# nip1 – Eukaryotic translation initiation factor 3 subunit C in Schizosaccharomyces pombe

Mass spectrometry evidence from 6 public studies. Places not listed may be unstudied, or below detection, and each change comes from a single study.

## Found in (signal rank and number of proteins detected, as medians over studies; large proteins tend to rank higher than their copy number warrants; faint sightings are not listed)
* cultured cells	#220 of 1800 (4 studies, 190 to 250)

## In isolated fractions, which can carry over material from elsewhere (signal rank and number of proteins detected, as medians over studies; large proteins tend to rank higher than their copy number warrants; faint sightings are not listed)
* cultured cells, culture medium	#420 of 2800 (1 study)

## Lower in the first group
* Schizosaccharomyces pombe whole-cell lysates | phosphate-free medium for 8 h vs before starvation | 1.4×
* Schizosaccharomyces pombe whole-cell lysates | phosphate-free medium for 12 h vs before starvation | 1.4×
* Schizosaccharomyces pombe whole-cell lysates | phosphate-free medium for 24 h vs before starvation | 1.5×